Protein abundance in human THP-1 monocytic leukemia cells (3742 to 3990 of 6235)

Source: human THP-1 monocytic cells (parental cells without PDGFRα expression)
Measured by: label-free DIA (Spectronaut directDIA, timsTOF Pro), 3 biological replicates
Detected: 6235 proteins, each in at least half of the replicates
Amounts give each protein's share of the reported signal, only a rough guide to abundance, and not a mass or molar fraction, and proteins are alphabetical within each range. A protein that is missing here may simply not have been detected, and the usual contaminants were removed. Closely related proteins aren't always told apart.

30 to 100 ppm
ABHD11 – sn-1-specific diacylglycerol lipase ABHD11
ACSS1 – Acetyl-coenzyme A synthetase 2-like, mitochondrial
ACYP2 – Acylphosphatase-2
ADAM17 – Disintegrin and metalloproteinase domain-containing protein 17
ADAP1 – Arf-GAP with dual PH domain-containing protein 1
ADCY9 – Adenylate cyclase type 9
ADPRS – ADP-ribosylhydrolase ARH3
AK4 – Adenylate kinase 4, mitochondrial
AKAP1 – A-kinase anchor protein 1, mitochondrial
AKAP8L – A-kinase anchor protein 8-like
AKT1S1 – Proline-rich AKT1 substrate 1
AKT2 – RAC-beta serine/threonine-protein kinase
ALG13 – UDP-N-acetylglucosamine transferase subunit ALG13
ANAPC2 – Anaphase-promoting complex subunit 2
ANKMY2 – Ankyrin repeat and MYND domain-containing protein 2
ANKS1A – Ankyrin repeat and SAM domain-containing protein 1A
APOBEC3G – DNA dC->dU-editing enzyme APOBEC-3G
ARRDC1 – Arrestin domain-containing protein 1
ASF1B – Histone chaperone ASF1B
ATP13A3 – Polyamine-transporting ATPase 13A3
ATP2B1 – Plasma membrane calcium-transporting ATPase 1
B4GALT1 – Beta-1,4-galactosyltransferase 1
BAK1 – Bcl-2 homologous antagonist/killer
BAP1 – Ubiquitin carboxyl-terminal hydrolase BAP1
BCAT2 – Branched-chain-amino-acid aminotransferase, mitochondrial
BCL7B – B-cell CLL/lymphoma 7 protein family member B
BCL7C – B-cell CLL/lymphoma 7 protein family member C
BCS1L – Mitochondrial chaperone BCS1
BIN1 – Myc box-dependent-interacting protein 1
BMP2K – BMP-2-inducible protein kinase
BRAP – BRCA1-associated protein
C1orf52 – UPF0690 protein C1orf52
C3orf38 – Uncharacterized protein C3orf38
C4orf33 – UPF0462 protein C4orf33
CAAP1 – Caspase activity and apoptosis inhibitor 1
CAMSAP1 – Calmodulin-regulated spectrin-associated protein 1
CAP2 – Adenylyl cyclase-associated protein 2
CCDC50 – Coiled-coil domain-containing protein 50
CCDC59 – Thyroid transcription factor 1-associated protein 26
CCPG1 – Cell cycle progression protein 1
CD151 – CD151 antigen
CDCA5 – Sororin
CDCA8 – Borealin
CDK13 – Cyclin-dependent kinase 13
CEP55 – Centrosomal protein of 55 kDa
CFAP298 – Cilia- and flagella-associated protein 298
CHP1 – Calcineurin B homologous protein 1
CHTF18 – Chromosome transmission fidelity protein 18 homolog
CIT – Citron Rho-interacting kinase
CLYBL – Citramalyl-CoA lyase, mitochondrial
COG2 – Conserved oligomeric Golgi complex subunit 2
COG4 – Conserved oligomeric Golgi complex subunit 4
COL6A1 – Collagen alpha-1(VI) chain
COQ6 – Ubiquinone biosynthesis monooxygenase COQ6, mitochondrial
COQ8A – Atypical kinase COQ8A, mitochondrial
COX6B1 – Cytochrome c oxidase subunit 6B1
COX7A2L – Cytochrome c oxidase subunit 7A2-like, mitochondrial
CPNE8 – Copine-8
CRAT – Carnitine O-acetyltransferase
CTU1 – Cytoplasmic tRNA 2-thiolation protein 1
CYBRD1 – Plasma membrane ascorbate-dependent reductase CYBRD1
CYTH4 – Cytohesin-4
DDX55 – ATP-dependent RNA helicase DDX55
DIS3L2 – DIS3-like exonuclease 2
DLG1 – Disks large homolog 1
DNAJC10 – DnaJ homolog subfamily C member 10
DOK1 – Docking protein 1
DPCD – Protein DPCD
DTWD2 – tRNA-uridine aminocarboxypropyltransferase 2
EEF1A1 – Elongation factor 1-alpha 1
EMC4 – ER membrane protein complex subunit 4
EMILIN2 – EMILIN-2
ERCC5 – DNA excision repair protein ERCC-5
ESF1 – ESF1 homolog
FNBP1 – Formin-binding protein 1
FOCAD – Focadhesin
GABARAP – Gamma-aminobutyric acid receptor-associated protein
GABPB1 – GA-binding protein subunit beta-1
GALE – UDP-glucose 4-epimerase
GALNT7 – N-acetylgalactosaminyltransferase 7
GEMIN2 – Gem-associated protein 2
GGA3 – ADP-ribosylation factor-binding protein GGA3
GGPS1 – Geranylgeranyl pyrophosphate synthase
GIPC1 – PDZ domain-containing protein GIPC1
GMDS – GDP-mannose 4,6 dehydratase
GNA15 – Guanine nucleotide-binding protein subunit alpha-15
GPATCH11 – G patch domain-containing protein 11
GSPT2 – Eukaryotic peptide chain release factor GTP-binding subunit ERF3B
GTF3C4 – General transcription factor 3C polypeptide 4
GTPBP2 – GTP-binding protein 2
GTPBP6 – Putative GTP-binding protein 6
GTSE1 – G2 and S phase-expressed protein 1
HDAC3 – Histone deacetylase 3
HGH1 – Protein HGH1 homolog
HIF1AN – Hypoxia-inducible factor 1-alpha inhibitor
HIP1 – Huntingtin-interacting protein 1
HMG20A – High mobility group protein 20A
HMG20B – SWI/SNF-related matrix-associated actin-dependent regulator of chromatin subfamily E member 1-related
HSD11B1 – 11-beta-hydroxysteroid dehydrogenase 1
IDUA – Alpha-L-iduronidase
ING5 – Inhibitor of growth protein 5
INPP5B – Type II inositol 1,4,5-trisphosphate 5-phosphatase
INTS14 – Integrator complex subunit 14
ITGAX – Integrin alpha-X
KAT7 – Histone acetyltransferase KAT7
KATNA1 – Katanin p60 ATPase-containing subunit A1
KGD4 – Alpha-ketoglutarate dehydrogenase component 4
KIFBP – KIF-binding protein
KNSTRN – Small kinetochore-associated protein
LACTB – Serine beta-lactamase-like protein LACTB, mitochondrial
LDAH – Lipid droplet-associated hydrolase
LENG8 – Leukocyte receptor cluster member 8
LIPA – Lysosomal acid lipase/cholesteryl ester hydrolase
LSM14B – Protein LSM14 homolog B
LZTR1 – Leucine-zipper-like transcriptional regulator 1
MACROH2A2 – Core histone macro-H2A.2
MAN1B1 – Endoplasmic reticulum mannosyl-oligosaccharide 1,2-alpha-mannosidase
MEN1 – Menin
METTL16 – RNA N(6)-adenosine-methyltransferase METTL16
METTL5 – rRNA N(6)-adenosine-methyltransferase METTL5
MGMT – Methylated-DNA--protein-cysteine methyltransferase
MIER1 – Mesoderm induction early response protein 1
MIOS – GATOR2 complex protein MIOS
MLH1 – DNA mismatch repair protein Mlh1
MLKL – Mixed lineage kinase domain-like protein
MON1B – Vacuolar fusion protein MON1 homolog B
MON2 – Protein MON2 homolog
MRPL40 – Large ribosomal subunit protein mL40
MRPS14 – Small ribosomal subunit protein uS14m
MRPS24 – Small ribosomal subunit protein uS3m
MRPS35 – Small ribosomal subunit protein mS35
MSRB2 – Methionine-R-sulfoxide reductase B2, mitochondrial
MTA3 – Metastasis-associated protein MTA3
MTF2 – Metal-response element-binding transcription factor 2
MTG1 – Mitochondrial ribosome-associated GTPase 1
MTX2 – Metaxin-2
NAA35 – N-alpha-acetyltransferase 35, NatC auxiliary subunit
NDUFA2 – NADH dehydrogenase [ubiquinone] 1 alpha subcomplex subunit 2
NDUFC2 – NADH dehydrogenase [ubiquinone] 1 subunit C2
NEK6 – Serine/threonine-protein kinase Nek6
NFS1 – Cysteine desulfurase
NFU1 – NFU1 iron-sulfur cluster scaffold homolog, mitochondrial
NOC3L – Nucleolar complex protein 3 homolog
NOC4L – Nucleolar complex protein 4 homolog
NOL8 – Nucleolar protein 8
NR2C2 – Nuclear receptor subfamily 2 group C member 2
NSMCE4A – Non-structural maintenance of chromosomes element 4 homolog A
NUDT16L1 – Tudor-interacting repair regulator protein
NUDT4 – Diphosphoinositol polyphosphate phosphohydrolase 2
ORC4 – Origin recognition complex subunit 4
PAK1IP1 – p21-activated protein kinase-interacting protein 1
PANK4 – 4'-phosphopantetheine phosphatase
PARP4 – Protein mono-ADP-ribosyltransferase PARP4
PCTP – Phosphatidylcholine transfer protein
PEDS1 – Plasmanylethanolamine desaturase 1
PEF1 – Peflin
PGK2 – Phosphoglycerate kinase 2
PIGU – GPI-anchor transamidase component PIGU
PINX1 – PIN2/TERF1-interacting telomerase inhibitor 1
PITHD1 – PITH domain-containing protein 1
PLA2G4A – Cytosolic phospholipase A2
PLCG1 – 1-phosphatidylinositol 4,5-bisphosphate phosphodiesterase gamma-1
PLD1 – Phospholipase D1
POGLUT1 – Protein O-glucosyltransferase 1
PPIL2 – RING-type E3 ubiquitin-protein ligase PPIL2
PPP1R10 – Serine/threonine-protein phosphatase 1 regulatory subunit 10
PPP1R18 – Phostensin
PPP2R5E – Serine/threonine-protein phosphatase 2A 56 kDa regulatory subunit epsilon isoform
PPP6R2 – Serine/threonine-protein phosphatase 6 regulatory subunit 2
PRP4K – Serine/threonine-protein kinase PRP4 homolog
PRPF39 – Pre-mRNA-processing factor 39
PSTPIP1 – Proline-serine-threonine phosphatase-interacting protein 1
RAB23 – Ras-related protein Rab-23
RABEP2 – Rab GTPase-binding effector protein 2
RAD17 – Cell cycle checkpoint protein RAD17
RASGRP2 – RAS guanyl-releasing protein 2
RECQL4 – ATP-dependent DNA helicase Q4
RETREG3 – Reticulophagy regulator 3
RHOT1 – Mitochondrial Rho GTPase 1
RMI2 – RecQ-mediated genome instability protein 2
RNASEL – 2-5A-dependent ribonuclease
RNF169 – E3 ubiquitin-protein ligase RNF169
RSBN1L – Lysine-specific demethylase RSBN1L
RUNX2 – Runt-related transcription factor 2
RWDD1 – RWD domain-containing protein 1
RXRB – Retinoic acid receptor RXR-beta
SAMD1 – Sterile alpha motif domain-containing protein 1
SESN1 – Sestrin-1
SFXN4 – Sideroflexin-4
SH3GLB2 – Endophilin-B2
SIRPA – Tyrosine-protein phosphatase non-receptor type substrate 1
SLC25A16 – Solute carrier family 25 member 16
SLC27A2 – Long-chain fatty acid transport protein 2
SLC27A3 – Long-chain fatty acid transport protein 3
SLC39A11 – Zinc transporter ZIP11
SMAP1 – Stromal membrane-associated protein 1
SMC5 – Structural maintenance of chromosomes protein 5
SPEN – Msx2-interacting protein
STAG1 – Cohesin subunit SA-1
STAM2 – Signal transducing adapter molecule 2
STARD3NL – STARD3 N-terminal-like protein
TAF8 – Transcription initiation factor TFIID subunit 8
TBC1D17 – TBC1 domain family member 17
TDP1 – Tyrosyl-DNA phosphodiesterase 1
TFB1M – Dimethyladenosine transferase 1, mitochondrial
TGFB1 – Transforming growth factor beta-1 proprotein
TIMELESS – Protein timeless homolog
TLE3 – Transducin-like enhancer protein 3
TMEM115 – Transmembrane protein 115
TMEM126B – Complex I assembly factor TMEM126B, mitochondrial
TMEM165 – Putative divalent cation/proton antiporter TMEM165
TMEM245 – Transmembrane protein 245
TMEM263 – Transmembrane protein 263
TNFAIP2 – Tumor necrosis factor alpha-induced protein 2
TOPBP1 – DNA topoisomerase 2-binding protein 1
TRAPPC1 – Trafficking protein particle complex subunit 1
TRAPPC11 – Trafficking protein particle complex subunit 11
TRIP4 – Activating signal cointegrator 1
TRMT6 – tRNA (adenine(58)-N(1))-methyltransferase non-catalytic subunit TRM6
TTC27 – Tetratricopeptide repeat protein 27
TTF2 – Transcription termination factor 2
TTI2 – TELO2-interacting protein 2
TUBGCP4 – Gamma-tubulin complex component 4
TXNDC9 – Thioredoxin domain-containing protein 9
UBAC1 – Ubiquitin-associated domain-containing protein 1
UBASH3B – Ubiquitin-associated and SH3 domain-containing protein B
UBL4A – Ubiquitin-like protein 4A
UNC119 – Protein unc-119 homolog A
UNC119B – Protein unc-119 homolog B
UPF3B – Regulator of nonsense transcripts 3B
UQCC1 – Ubiquinol-cytochrome c reductase complex assembly factor 1
USP36 – Ubiquitin carboxyl-terminal hydrolase 36
UTP23 – rRNA-processing protein UTP23 homolog
UXS1 – UDP-glucuronic acid decarboxylase 1
VKORC1L1 – Vitamin K epoxide reductase complex subunit 1-like protein 1
VMA21 – Vacuolar ATPase assembly integral membrane protein VMA21
VPS39 – Vam6/Vps39-like protein
WAC – WW domain-containing adapter protein with coiled-coil
WDR41 – WD repeat-containing protein 41
WDR46 – WD repeat-containing protein 46
WIPF1 – WAS/WASL-interacting protein family member 1
XPO4 – Exportin-4
YIPF6 – Protein YIPF6
YTHDC2 – 3'-5' RNA helicase YTHDC2
ZDHHC3 – Palmitoyltransferase ZDHHC3
ZFAND6 – AN1-type zinc finger protein 6
ZNF148 – Zinc finger protein 148
ZNF318 – Zinc finger protein 318
ZNF93 – Zinc finger protein 93